Solute carrier family 25 member 11 (SLC25A11) in Canis lupus

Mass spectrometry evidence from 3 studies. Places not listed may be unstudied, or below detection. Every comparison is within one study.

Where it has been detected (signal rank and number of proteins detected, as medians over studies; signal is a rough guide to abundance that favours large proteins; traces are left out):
* mammary tumor	no. 840 of 2000 (1 study)
* endothelial colony-forming cells	no. 1600 of 7200 (1 study)

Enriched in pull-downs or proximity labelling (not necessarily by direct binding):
* anti-GFP pull-downs from MDCK-C7 cells expressing tagged human claudins or GFP | claudin 1 pull-down vs GFP alone | 3-fold (n=4)
* anti-GFP pull-downs from MDCK-C7 cells expressing tagged human claudins or GFP | claudin 10b pull-down vs GFP alone | 12-fold (n=4)
* anti-GFP pull-downs from MDCK-C7 cells expressing tagged human claudins or GFP | claudin 12 pull-down vs GFP alone | 3.3-fold (n=4)
* anti-GFP pull-downs from MDCK-C7 cells expressing tagged human claudins or GFP | claudin 14 pull-down vs GFP alone | 3-fold (n=4); this study has 7 more such comparisons